# PF3D7_1241400 – RNA-binding protein, putative in Plasmodium falciparum

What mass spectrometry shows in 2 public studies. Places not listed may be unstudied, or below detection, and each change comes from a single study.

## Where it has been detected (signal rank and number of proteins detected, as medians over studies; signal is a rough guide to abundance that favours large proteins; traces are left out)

cultured cells; #1000 of 4100 (1 study)
asexual blood stage (Plasmodium falciparum with Homo sapiens); #1700 of 5900 (1 study)
gametocytes; #1600 of 4300 (1 study)

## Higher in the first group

DPL deletion vs wild type, day 6 [Plasmodium falciparum IGP2 gametocytes in cultured human red blood cells]: 1.6x (n=4)

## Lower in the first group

GD1 knockout vs wild type, day 5 [Plasmodium falciparum gametocytes in cultured human red blood cells]: 1.7x (n=5)